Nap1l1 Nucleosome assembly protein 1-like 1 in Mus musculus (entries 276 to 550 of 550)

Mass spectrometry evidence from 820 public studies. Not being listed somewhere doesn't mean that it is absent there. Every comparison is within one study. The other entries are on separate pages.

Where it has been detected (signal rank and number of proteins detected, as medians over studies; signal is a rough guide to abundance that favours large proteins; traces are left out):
* cultured hippocampal neurons | #1500 of 4400 (1 study)
* forebrain | #1500 of 4700 (2 studies, 580 to 2500)
* intestinal epithelial cells | #1900 of 7300 (1 study)
* liver | #1600 of 5100 (72 studies, middle half 1300 to 1900)
* hepatocytes | #1600 of 5300 (4 studies, 230 to 4000)
* left ventricle | #1600 of 4700 (6 studies, 920 to 2800)
* circle of Willis | #1500 of 4000 (1 study)
* diaphragm | #1800 of 6100 (1 study)
* aortic arch | #1000 of 1900 (2 studies, 650 to 1400)
* gastrocnemius muscle | #1500 of 4100 (3 studies, 1300 to 1600)
* splenic red pulp macrophages | #1900 of 6400 (1 study)
* heart | #1500 of 3900 (29 studies, middle half 1200 to 1700)
* hepatoma cells | #2200 of 8600 (1 study)
* tibialis anterior muscle | #1300 of 3000 (1 study)
* ileum | #1900 of 6100 (1 study)
* distal colon | #1900 of 6000 (1 study)
* cecum | #1700 of 4200 (1 study)
* alveolar type 2 cells | #1600 of 3700 (1 study)
* bronchoalveolar lavage fluid | #1100 of 1900 (2 studies, 590 to 1600)
* glomerular endothelial cells | #1700 of 4000 (1 study)
* rectus femoris muscle | #1400 of 2700 (1 study)
* right atrium | #1900 of 5500 (1 study)
* Hoxb8-FL cells | #1400 of 2600 (1 study)
* peritoneal mast cells | #1800 of 4700 (1 study)
* MH22a cells | #2100 of 6300 (1 study)
* intestinal crypts | #1700 of 3800 (2 studies, 1300 to 2000)
* quadriceps muscle | #1900 of 4700 (2 studies, 1600 to 2100)
* left atrium | #2000 of 5500 (1 study)
* ventral tegmental area | #1600 of 3200 (1 study)
* Purkinje cells | #1400 of 2600 (1 study)
* prostate | #1600 of 3100 (2 studies, 1400 to 1700)
* heart infarct border zone | #1500 of 2900 (1 study)
* liver sinusoidal endothelial cells | #2300 of 6500 (1 study)
* proximal colon | #2200 of 5900 (1 study)
* heart left ventricle | #1900 of 4200 (5 studies, 370 to 2600)
* muscle | #1700 of 3500 (2 studies, 1500 to 1900)
* sperm | #1800 of 3800 (2 studies, 1700 to 2000)
* colon (Mus musculus with Citrobacter rodentium) | #2100 of 4700 (1 study)
* colon epithelium (Mus musculus with Citrobacter rodentium) | #2500 of 6300 (1 study)
* adipose tissue | #2500 of 6500 (1 study)
* small intestine epithelium | #2100 of 4200 (2 studies, 2000 to 2100)
* cardiomyocytes | #2400 of 5800 (2 studies, 1600 to 3200)
* cerebrospinal fluid | #1600 of 2500 (2 studies, 1500 to 1700)
* blood basophils | #2200 of 3700 (1 study)
* induced regulatory T cells | #2200 of 3800 (1 study)
* colon epithelial cells | #2800 of 5800 (4 studies, 240 to 3300)
* Paneth cells (Mus musculus with Salmonella enterica) | #2700 of 4600 (1 study)
* NSC-34 cells | #3200 of 6300 (1 study)
* Paneth cells | #2900 of 4600 (1 study)
* hippocampal graft (Homo sapiens with Mus musculus) | #4400 of 7600 (1 study)
* N9 microglia | #4100 of 6300 (1 study)
* kidney glomerulus | #4900 of 8800 (1 study)

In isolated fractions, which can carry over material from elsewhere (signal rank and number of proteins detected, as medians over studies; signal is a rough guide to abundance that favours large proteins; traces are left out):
* MC38 cells, culture medium | #59 of 1800 (1 study)
* Neuro-2a cells, soluble fraction | #67 of 1300 (1 study)
* embryonic stem cells, cytosol | #110 of 3300 (1 study)
* embryonic fibroblasts, cytoplasm | #98 of 2000 (1 study)
* C2C12 cells, cytoplasm | #190 of 6900 (1 study)
* bone marrow, cytoplasm | #240 of 7300 (1 study)
* cortical neuron neurites, neurites | #200 of 4500 (1 study)
* frontal cortex, synaptosomes | #180 of 3000 (1 study)
* embryonic stem cells, mitotic chromosomes | #180 of 3100 (1 study)
* cerebral cortex, cytosol | #320 of 8200 (1 study)
* brain endothelial cells, extracellular vesicles | #310 of 4900 (1 study)
* mesothelial cells, cytosol | #290 of 4200 (1 study)
* hippocampus, cytosol | #410 of 7800 (1 study)
* embryonic fibroblasts, culture medium | #240 of 2300 (2 studies, 120 to 350)
* E0771 LM2 cells, plasma membrane | #290 of 3300 (1 study)
* cortical neuron soma, soma | #390 of 5800 (1 study)
* bone marrow, membranes | #500 of 8500 (1 study)
* hepatic stellate cells, cytosol | #360 of 3100 (1 study)
* embryonic fibroblasts, chromatin gradient fraction 5 | #150 of 570 (1 study)
* embryonic fibroblasts, membranes | #390 of 3700 (1 study)
* cytotoxic T cells, extracellular vesicles | #260 of 1500 (1 study)
* pancreas, soluble fraction | #420 of 4000 (1 study)
* embryonic stem cells, nuclear extract | #340 of 2700 (1 study)
* epiblast stem cells, chromatin | #450 of 4000 (1 study)
* pancreatic cancer cells, culture medium | #390 of 2800 (1 study)
* 4T1 cells, extracellular vesicles | #250 of 1100 (1 study)
* primary myoblasts, cytoplasm | #470 of 3800 (1 study)
* embryonic stem cells, nucleus | #490 of 4200 (3 studies, 180 to 610)
* cancer-associated fibroblasts, culture medium | #450 of 3400 (1 study)
* cultured cancer cell lines, extracellular vesicles | #300 of 1400 (1 study)
* Neuro-2a cells, insoluble fraction | #240 of 800 (1 study)
* Renca cells, extracellular vesicles | #250 of 840 (1 study)
* lung, nuclear extract | #740 of 7400 (1 study)
* 9091 pancreatic cancer cells, culture medium | #460 of 2700 (1 study)
* small intestinal epithelial cells, cytosol | #620 of 4900 (1 study)
* RAW264.7 cells, extracellular vesicles | #270 of 930 (1 study)
* B16-F10 cells, extracellular vesicles | #330 of 1300 (1 study)
* retina photoreceptor segments, photoreceptor segments | #510 of 3000 (1 study)
* T-cell blasts, exosomes | #540 of 3500 (1 study)
* brain, synaptic vesicles | #530 of 3100 (1 study)
* MIN6 cells, extracellular vesicles | #310 of 1100 (1 study)
* MH-S cells, extracellular vesicles | #630 of 4300 (1 study)
* hippocampus, soluble fraction | #370 of 1500 (1 study)
* bone marrow-derived macrophages, culture medium | #340 of 1200 (1 study)
* cortical cultures, culture medium | #490 of 2500 (1 study)
* striatum, synaptosomes | #880 of 7800 (1 study)
* cerebral cortex, synaptosomes | #810 of 6400 (2 studies, 710 to 920)
* induced regulatory T cells, cell surface | #500 of 2400 (1 study)
* pachytene/diplotene/diakinesis spermatocytes, chromatin | #470 of 2000 (1 study)
* cortical neurons, membranes | #460 of 1900 (1 study)
* cortical cultures, culture medium (Mus musculus with Human alphaherpesvirus 1) | #540 of 2600 (1 study)
* iKras PDAC cells, OOPS organic phase | #570 of 2800 (1 study)
* brain and spinal cord, myelin | #720 of 4400 (1 study)
* kidney, nuclear extract | #940 of 7200 (1 study)
* retina outer nuclear layer, outer nuclear layer | #630 of 3200 (1 study)
* embryonic fibroblasts, chromatin gradient fraction 4 | #500 of 1900 (1 study)
* neocortex, 80S ribosomes | #540 of 2200 (1 study)
* cerebral cortex, synaptoneurosomes | #1100 of 8600 (1 study)
* stem cells, chromatin | #840 of 4600 (1 study)
* gonadal white adipocytes, culture medium | #1000 of 6900 (1 study)
* lung, insoluble fraction | #560 of 2000 (1 study)
* brain endothelial cells, culture medium | #580 of 2000 (1 study)
* hippocampus, synaptosomes | #910 of 4800 (3 studies, 890 to 950)
* bone marrow neutrophils, neutrophil extracellular traps (Mus musculus with SFTS virus) | #880 of 4200 (1 study)
* pluripotent stem cells, chromatin | #1000 of 5600 (1 study)
* C2C12 cells, nucleus | #1100 of 5800 (1 study)
* 8661 pancreatic cancer cells, culture medium | #720 of 2600 (1 study)
* embryonic stem cells, chromatin | #840 of 3500 (3 studies, 260 to 1200)
* prefrontal cortex, synaptic membranes | #790 of 3100 (1 study)
* synaptosomes | #780 of 3000 (1 study)
* GT1-7 cells, light organelle pellet | #860 of 3500 (1 study)
* astrocytes, culture medium | #850 of 3400 (1 study)
* hippocampus, synaptic membranes | #800 of 2900 (1 study)
* early differentiated embryonic stem cells, chromatin | #980 of 4200 (1 study)
* iKras PDAC cells, RNA-bound proteins (OOPS interface) | #780 of 2600 (1 study)
* liver, post-nuclear supernatant | #940 of 3800 (1 study)
* inferior colliculus, synaptosome-enriched P2 fraction | #1100 of 4700 (1 study)
* cerebellum, synaptic membranes | #900 of 3000 (1 study)
* mesothelial cells, membranes | #1400 of 6000 (1 study)
* brain microvessels, microvascular fragments | #2100 of 9100 (1 study)
* small intestinal epithelial cells, membranes | #1800 of 6400 (1 study)

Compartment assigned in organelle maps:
* cytosol | E14TG2a cells, RAW264.7 cells

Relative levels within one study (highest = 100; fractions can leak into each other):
* morula 100, blastocyst 65, 4-cell embryo 55, 8-cell embryo 53, down to germinal vesicle oocytes 28
* lung 100, heart 70, liver 67, telencephalon 65, down to cerebellum 41
* thymus 100, spleen 57, lung 35, kidney 4
* morula 100, 8-cell embryo 74, 4-cell embryo 69, blastocyst 61, down to late 1-cell embryo 47
* BV-2 cells 100, cultured microglia 56, microglia 12
* brain 100, kidney 71, liver 52
* gonadal adipose tissue 100, bone marrow 71, subcutaneous white adipose tissue 70, brain 69, down to stomach 19
* fractions of neural stem cells: cytosol 100, whole 60, nucleus 25
* fractions of 4T1 cells: 2800 g pellet 100, large extracellular vesicles 54, blebbisomes 39, small extracellular vesicles 28, down to motile vesicles 17

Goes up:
* LPS + IL-4 stimulation vs naive, in primary B cells from mouse lymph nodes, activated in culture: 2.1-fold (n=3)
* activated vs naive, in primary B cells from mouse lymph nodes: 3.1-fold (n=3)
* anti-IgM (40 h) vs naive, in B cells purified from lymph nodes of adult C57BL/6 mice: 2-fold (n=3)
* anti-IgM + anti-CD40 (40 h) vs naive, in B cells purified from lymph nodes of adult C57BL/6 mice: 2.2-fold (n=3)
* anti-IgM + anti-CD40 + IL-4 (40 h) vs naive, in B cells purified from lymph nodes of adult C57BL/6 mice: 2-fold (n=3)
* anti-IgM + IL-4 (40 h) vs naive, in B cells purified from lymph nodes of adult C57BL/6 mice: 1.8-fold (n=3)
* high-fat diet vs normal chow diet, in interscapular brown adipose tissue of mice: 1.3-fold (n=4)
* insulin (10 nM, 6 h) vs untreated, in conditioned serum-free medium of differentiated C2C12 myotubes: 2.3-fold (n=5)
* CD3/CD28 stimulation for 48 h vs not stimulated, Foxk1 knockout, in CD8+ T cells from wild-type mice: 3.2-fold (n=4)
* neonatal vs normal-hearing adult, in cochleae of male BALB/c mice vs cochleae of adult male BALB/c mice: 3.3-fold (n=3)
* Citrobacter rodentium infection (14 days) vs uninfected, in epithelial Dhps-deleted mice, in isolated colonic epithelial cells of mice: 2.2-fold (n=3)
* wild-type C. rodentium-attached cells (6 dpi) vs uninfected, in EpCAM+ colonic epithelial cells sorted from distal colon of C57BL/6 mice: 1.4-fold (n=3)
* 48 h of epiblast-like cell induction vs untreated, in mouse embryonic stem cells (E14TG2a) differentiated towards epiblast-like cells: 2-fold (n=4)
* 72 h of epiblast-like cell induction vs untreated, in mouse embryonic stem cells (E14TG2a) differentiated towards epiblast-like cells: 1.8-fold (n=4)
* serum/LIF steady state vs 2iL ground state, in mouse E14Tg2a embryonic stem cells: 1.5-fold (n=3)
* RAPIDASH eluate vs sucrose cushion pellet, in ribosome-associated proteins enriched by RAPIDASH from mouse E14 embryonic stem cells vs ribosome-containing sucrose cushion pellet from mouse E14 embryonic stem cells: 1.4-fold (n=3)
* epiblast-like cells (48 h differentiation) vs naive embryonic stem cells, both wild type, in epiblast-like cells differentiated for 48 h from mouse J1 embryonic stem cells vs naive mouse J1 embryonic stem cells cultured in 2i/LIF: 1.5-fold (n=3)
* 48 h vs 0 h, in mouse embryonic stem cell-derived gastruloids: 1.7-fold (n=3)
* 72 h vs 0 h, in mouse embryonic stem cell-derived gastruloids: 1.7-fold (n=3)
* 120 h vs 0 h, in mouse embryonic stem cell-derived gastruloids: 1.6-fold (n=3)
* Kras G12D induction (doxycycline 24 h) vs uninduced, in RNA-crosslinked protein interface fraction (OOPS) of mouse iKras pancreatic ductal adenocarcinoma cells: 1.9-fold (n=6)
* Kras G12D induction (doxycycline 24 h) vs uninduced, in organic phase (non-RNA-bound) protein fraction (OOPS) of mouse iKras pancreatic ductal adenocarcinoma cells: 1.8-fold (n=8)
* LPS (6 h) vs untreated, in MARCKS knockout cells, in immortalized mouse macrophages with CRISPR MARCKS knockout: 1.8-fold (n=3)
* LPS (24 h) vs untreated, in MARCKS knockout cells, in immortalized mouse macrophages with CRISPR MARCKS knockout: 1.8-fold (n=3)
* high-fat diet-induced obesity vs chow-fed control, in inguinal white adipose tissue of adult male C57BL/6J mice: 2.1-fold (n=5)
* wild-type Citrobacter rodentium infection vs uninfected, in intestinal epithelial cells isolated from the colon of mice: 1.3-fold (n=2)
* Coxiella burnetii infection vs uninfected, in extracellular vesicles from J774 mouse macrophage cultures: 1.7-fold
* ischemia-reperfusion injury vs sham, both on control diet, in kidney of male mice: 1.6-fold (n=3)
* hepatocyte-specific HyD-LIR-Venus expression (Alb-Cre) vs HyD-LIR flox/flox control without Cre, in livers of 5-week-old HyD-LIR flox/flox mice: 2.1-fold
* Apc/Smad4 intestinal cancer cachexia vs wild-type littermates, females, in liver of C57BL/6N-background mice: 1.6-fold (n=2)
* CCl4 vs olive oil control, in liver of male C57BL/6 mice: 1.5-fold (n=3)
* MYC-driven hepatocellular carcinoma (MYC on) vs normal liver (MYC off), in liver of LAP-tTA/tetO-MYC mice: 4-fold (n=9)
* hepatocyte Tsc1 knockout with RagA GTP vs wild type, in livers of adult female mice after 24 h fasting: 1.3-fold (n=4)
* advanced NASH (fibrotic) vs normal, in liver of mice: 1.6-fold (n=8)
* hepatocyte-specific Atg7 knockout vs control, in cytoplasmic fraction of livers from 3-month-old C57BL/6 mice: 3.7-fold
* hepatocyte Atg7 knockout with p62 S351A vs control, in cytoplasmic fraction of livers from 3-month-old C57BL/6 mice: 2.5-fold
* hepatocyte Atg7 knockout with p62 T352A vs control, in cytoplasmic fraction of livers from 3-month-old C57BL/6 mice: 1.7-fold
* partial hepatectomy vs control, in liver of mice: 1.6-fold (n=7)
* IL-4 vs untreated, in cultured primary mouse mast cells: 1.6-fold (n=4)
* IgE and IL-4 vs untreated, in cultured primary mouse mast cells: 1.8-fold (n=4)
* IL-4 and IL-33 vs untreated, in cultured primary mouse mast cells: 1.6-fold (n=4)
* IgE, IL-4 and IL-33 vs untreated, in cultured primary mouse mast cells: 1.5-fold (n=4)
* low arginine vs normal arginine medium, both with DMSO, in mouse MBEC4 brain microvascular endothelial cells: 1.6-fold (n=3)
* low arginine vs normal arginine medium, both with GCN2iB, in mouse MBEC4 brain microvascular endothelial cells: 1.6-fold (n=3)
* 24 h activation with anti-CD3/CD28 vs resting, young mice, in naive CD4+ T cells purified from spleens of mice: 4.6-fold (n=3)
* treated vs untreated, in proximal colon of mice: 1.5-fold (n=8)
* IFN-γ activation vs resting, in phagosomes isolated from RAW264.7 mouse macrophages: 2.9-fold (n=3)
* Mycobacterium abscessus infection vs uninfected, in microvesicles isolated from culture medium of mouse RAW 264.7 macrophages: 1.5-fold (n=3)
* Pkp2 conditional knockout vs control, in right ventricle of mice: 2.8-fold (n=5)
* activated (CD11a-positive) vs control (CD11a-negative) CD4+ T cells, in wild-type mice, in flow-sorted splenic CD4+ T cells from Plasmodium chabaudi-infected mice at day 6 of infection: 2.8-fold (n=3)
* activated (CD11a-positive) vs control (CD11a-negative) CD4+ T cells, in P2rx7 knockout mice, in flow-sorted splenic CD4+ T cells from Plasmodium chabaudi-infected mice at day 6 of infection: 3.6-fold (n=3)
* high-fat diet vs control diet, in subcutaneous white adipose tissue of adult male C57BL/6 mice: 1.5-fold (n=6)
* high-fat diet in low responders vs control diet, in subcutaneous white adipose tissue of adult male C57BL/6 mice: 1.5-fold (n=5)
* corneal abrasion (18 h) vs basal, in Pax6+/+ mice, in tears of adult female mice: 1.9-fold (n=5)
* corneal abrasion (18 h) vs basal, in Pax6+/- mutant mice, in tears of adult female mice: 1.6-fold (n=5)
* corneal abrasion (18 h) vs basal, in Pax6+/- mutant mice, in tears of adult male mice: 1.8-fold (n=5)

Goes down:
* trametinib plus nintedanib (3 days) vs untreated, in secreted proteins in concentrated culture supernatant of mouse 9091 pancreatic cancer cells: 1.6-fold (n=3)
* trametinib plus nintedanib (7 days) vs untreated, in secreted proteins in concentrated culture supernatant of mouse 9091 pancreatic cancer cells: 2.1-fold (n=3)
* rapamycin vs no rapamycin, both with anti-IgM + anti-CD40 + IL-4, in primary B cells from mouse lymph nodes, activated in culture: 1.6-fold (n=3)
* MYCi361 vs untreated, both activated, in primary B cells from mouse lymph nodes: 1.5-fold (n=3)
* quizartinib (24 h) vs untreated, in mouse Ba/F3 cells expressing FLT3-ITD with the insertion in the juxtamembrane domain: 1.8-fold (n=4)
* quizartinib (24 h) vs untreated, in mouse Ba/F3 cells expressing FLT3-ITD with the insertion in the tyrosine kinase domain: 1.5-fold (n=4)
* CPT1 inhibitor vs none, both under mTOR inhibitor for 5 days, in single pre-implantation mouse embryos: 1.5-fold (n=4)
* M1 polarisation vs M0, wild-type macrophages, in conditioned medium (secretome) of cultured wild-type mouse bone marrow-derived macrophages: 1.9-fold (n=4)
* 2i + LIF medium vs serum + LIF medium, in chromatin purified by SPACE from 46C mouse embryonic stem cells: 1.8-fold (n=2)
* mTOR inhibitor (48 h) vs untreated, in mouse E14 embryonic stem cells: 2-fold (n=3)
* 4 weeks high-fat diet then 4 weeks chow vs 8 weeks regular chow, in epididymal visceral white adipose tissue of mice: 1.5-fold (n=5)
* Ctu1 knockout vs control, both with 50 nM rapamycin, in mouse EPP2 pancreatic cancer cells with doxycycline-induced Cas9: 1.5-fold (n=5)
* 50 nM rapamycin (40 h) vs DMSO in Ctu1 knockout cells, in mouse EPP2 pancreatic cancer cells with doxycycline-induced Cas9: 1.7-fold (n=5)
* 50 nM rapamycin (40 h) vs DMSO in Elp3 knockout cells, in mouse EPP2 pancreatic cancer cells with doxycycline-induced Cas9: 1.6-fold (n=5)
* day 4 neutrophils vs day 0 progenitors, control cells, in neutrophils differentiated from mouse Hoxb8 cells for 4 days vs mouse Hoxb8 cell-derived progenitors, before differentiation: 2.9-fold (n=3)
* differentiated enterocyte-like state (Wnt inhibition with IWP-2) vs crypt-like state (Wnt stimulation with CHIR99021), in mini-gut organoids grown from mouse Lgr5+ intestinal stem cells in Matrigel: 2.5-fold (n=3)
* differentiated (Wnt inhibition, IWP-2) vs crypt-like (Wnt stimulation, CHIR99021), in mini-gut organoids grown in Matrigel from mouse Lgr5+ intestinal stem cells: 2.6-fold (n=3)
* 4 weeks vs 1 week of age, in kidney of C57BL/6J mice: 1.6-fold (n=10)
* NPLC0393 vs no NPLC0393, both with CCl4, in liver of male C57BL/6 mice: 1.3-fold (n=3)
* 4 weeks vs 1 week of age, in liver of C57BL/6J mice: 1.8-fold (n=10)
* p62 T352A knock-in vs p62 wild type, both with hepatocyte Atg7 knockout, in cytoplasmic fraction of livers from 3-month-old C57BL/6 mice: 2.2-fold
* E15.5 vs E14, in neocortex lysate of CD-1 mice: 1.6-fold (n=3)
* cycloheximide vs control, in mouse NIH/3T3 fibroblasts: 2-fold (n=4)
* postnatal day 15 vs day 10, in oocytes isolated from mouse ovaries: 1.7-fold (n=6)
* 24 h 2D culture of primary hepatocytes vs whole liver, in primary hepatocytes isolated from liver of adult male C57BL/6NTac mice and 2D-cultured vs liver of adult male C57BL/6NTac mice: 2.6-fold (n=8)
* 4 weeks vs 1 week of age, in spleen of C57BL/6J mice: 1.5-fold (n=10)
* NHWD870 (4 mg/kg, 3 weeks) vs untreated, in testis of six-week-old male C57 mice: 1.4-fold (n=3)

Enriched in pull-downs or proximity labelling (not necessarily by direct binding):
* GFP-Eps8 pull-down vs GFP alone, both untreated, in anti-GFP pull-downs from mouse CAD cells: quantified only in Eps8 untreated (n=5)
* GFP-Eps8 pull-down vs GFP alone, both treated with 50 µM CK-666 for 1 h, in anti-GFP pull-downs from mouse CAD cells: quantified only in Eps8 CK-666 (n=5)
* GFP-Eps8-deltaCAP pull-down vs GFP alone, both DMSO, in GFP-trap pull-downs from mouse CAD cells: quantified only in Eps8-dCAP DMSO (n=4)
* CD5-OST pull-down vs wild-type control pull-down, anti-CD3 and anti-CD4 stimulation for 30 s, in Strep-Tactin pull-downs from short-term expanded primary CD4+ T cells of mice: 3-fold (n=3)
* CD5-OST pull-down vs wild-type control pull-down, anti-CD3 and anti-CD4 stimulation for 300 s, in Strep-Tactin pull-downs from short-term expanded primary CD4+ T cells of mice: 2.8-fold (n=3)
* wild-type bait pull-down vs control pull-down, in affinity pull-downs from cultured mouse cells: 2.6-fold (n=3)
* TBK1 pull-down vs GFP alone, in affinity pull-downs from cultured mouse cells: 2.7-fold (n=8)
* TUBA4A pull-down vs GFP alone, in affinity pull-downs from cultured mouse cells: 10-fold (n=8)
* Advillin-Cre TurboID vs Cre-negative control, both given biotin water, in streptavidin pull-downs from L3-L5 dorsal root ganglia of adult mice fed biotin water: 4.9-fold (n=8)
* DPPA3-FLAG anti-FLAG pull-down vs control IgG, in anti-FLAG pull-downs from formaldehyde-crosslinked doxycycline-inducible Dppa3-FLAG mouse embryonic stem cells: 25-fold (n=3)
* EGFP-Fis1 pull-down vs EGFP-OMP25 pull-down, in anti-GFP pull-downs from mouse fibroblasts expressing EGFP-tagged bait: 3.3-fold (n=3)
* APEX2 labeling vs APEX2-negative control, in streptavidin pull-downs from medial forebrain bundle of adult mice with APEX2 expressed in dopaminergic neurons: quantified only in MFB APEX2 (n=4)
* Pdzd8-3xHA knock-in pull-down vs wild-type (untagged) pull-down, in anti-HA pull-downs from neocortex of postnatal day 10 mice: 15-fold (n=3)
* APEX2-CCNF biotinylation with biotin-phenol vs without biotin-phenol, in streptavidin pull-downs from mouse N2a cells stably expressing myc-APEX2-CCNF: 5.1-fold (n=3)
* MCM2-TurboID pull-down vs control, in streptavidin pull-downs of biotinylated proteins from S-phase synchronized mouse NIH3T3 cells: 2.4-fold (n=2)
* POLE3-TurboID pull-down vs control, in streptavidin pull-downs of biotinylated proteins from S-phase synchronized mouse NIH3T3 cells: 9.7-fold (n=2)
* POLE4-TurboID pull-down vs control, in streptavidin pull-downs of biotinylated proteins from S-phase synchronized mouse NIH3T3 cells: 4.8-fold (n=2)
* anti-α1 IP vs anti-Gria2/3 control IP, in immunoprecipitates from mouse olfactory bulb extract: 2-fold (n=4)
* FLAG-Trnp1 pull-down vs untagged Trnp1 control, in anti-FLAG pull-downs from nuclear extracts of mouse P19 cells expressing Trnp1: 63-fold (n=3)
* Advillin-Cre TurboID vs Cre-negative control, both given biotin water, in streptavidin pull-downs from plantar paw skin of adult mice fed biotin water: 3-fold (n=9)
* APEX2 labeling vs APEX2-negative control, in streptavidin pull-downs from ventral midbrain of adult mice with APEX2 expressed in dopaminergic neurons: quantified only in VM APEX2 (n=4)

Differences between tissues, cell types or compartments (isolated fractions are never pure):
* MoVes vs large EVs, in extracellular vesicles from mouse 4T1 breast cancer cells: 3.5-fold lower (n=3)
* brain capillary fraction vs whole brain lysate, in Mus musculus: 2.2-fold lower (n=4)
* isolated brain endothelial cells vs full brain tissue, in Mus musculus: 1.8-fold lower (n=4)
* cerebellum vs frontal cortex, in Mus musculus: 1.8-fold lower (n=8)
* villi vs crypts, both pair-fed, in Mus musculus: 1.9-fold lower (n=7)
* kidney vs brain, in Mus musculus: 1.4-fold lower (n=2)
* kidney vs liver, ZT4, in Mus musculus nuclear extract: 3.6-fold higher (n=3)
* kidney vs liver, ZT7, in Mus musculus nuclear extract: 3.2-fold higher (n=3)
* abscess vs cortex, 4 days post infection, in Mus musculus: 2.3-fold higher (n=3)
* liver vs kidney, in Mus musculus: 1.3-fold higher (n=4)
* liver vs brain, in Mus musculus: 2-fold lower (n=2)
* lung vs kidney, in Mus musculus: 7.5-fold higher (n=3)
* lung vs liver, ZT7, in Mus musculus nuclear extract: 4-fold higher (n=3)
* nucleus vs whole cell input, in mouse neural stem cells: 2.4-fold lower (n=4)
* nucleus vs cytosol, in mouse neural stem cells: 4.1-fold lower (n=4)
* pDC vs cDC1, in Mus musculus: 2.8-fold lower (n=4)
* pDC vs cDC2, in Mus musculus: 1.7-fold lower (n=4)
* podocytes vs endothelial cells, in Mus musculus: 3.5-fold higher (n=5)
* epithelial cell-enriched fraction vs whole jejunum tissue, in Mus musculus: 1.9-fold lower (n=9)
* TIS vs parental cell lysate, in Mus musculus T-cell blasts: 3.8-fold lower (n=3)
* exosomes vs parental cell lysate, in Mus musculus T-cell blasts: 65-fold lower (n=3)
* TIS vs parental cell lysate, in Mus musculus T-cell blasts: 26-fold lower (n=3)
* telencephalon vs cerebellum, in Mus musculus: 1.5-fold higher (n=4)

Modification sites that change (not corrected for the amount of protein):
* S10 phosphorylation (P28656): TNF vs untreated, both insulin-stimulated, in mouse 3T3-L1 adipocytes differentiated in culture: 1.6-fold higher (n=4)
* S143 phosphorylation (P28656): etoposide (0.5 µM, 4 h) vs untreated, in mouse embryonic stem cells grown in SILAC medium: 1.7-fold higher (n=2)
* T62 phosphorylation (P28656): 4OHT induction of cRAF-ErT2 (2 h) vs non-induced, both with DMSO, in Erk1-knockout, Erk2-null mouse embryonic stem cells expressing analogue-sensitive Erk2 Q103A and inducible cRAF-ErT2: 1.8-fold higher (n=3)
* T62 phosphorylation (P28656): 1-NM-PP1 vs DMSO pretreatment, both with 4OHT induction, in Erk1-knockout, Erk2-null mouse embryonic stem cells expressing analogue-sensitive Erk2 Q103A and inducible cRAF-ErT2: 1.7-fold lower (n=3)
* T62 phosphorylation (P28656): 450 mOsm/l medium vs 350 mOsm/l control, both at 37 °C, in quiescent primary lung fibroblasts from mice, grown to confluence in culture: 1.5-fold lower (n=2)